## Mus musculus Dusp7 Dual specificity protein phosphatase 7

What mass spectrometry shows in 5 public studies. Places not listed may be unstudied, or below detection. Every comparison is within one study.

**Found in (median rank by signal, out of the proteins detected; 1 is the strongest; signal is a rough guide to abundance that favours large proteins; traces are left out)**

* IMG microglial cells  no. 4700 of 8100 (1 study)

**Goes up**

* TLR9 ligand added vs none, in wild-type B cells stimulated with anti-IgM and anti-CD40 — splenic CD23+ B cells from mice, purified and stimulated in vitro — 1.4x (n=4)
* postnatal day 5 vs day 2 — oocytes isolated from mouse ovaries — 1.7x (n=6)

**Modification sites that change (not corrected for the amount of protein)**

* S372 phosphorylation (Q91Z46): 32 °C vs 37 °C, both in 350 mOsm/l medium — quiescent primary lung fibroblasts from mice, grown to confluence in culture — 1.6x higher (n=2)
* Y172 phosphotyrosine (Q91Z46): Fgfr2 lacking exon 18 vs full-length Fgfr2 — mouse NMuMG mammary epithelial cells stably expressing the indicated construct — 1.7x higher (n=3)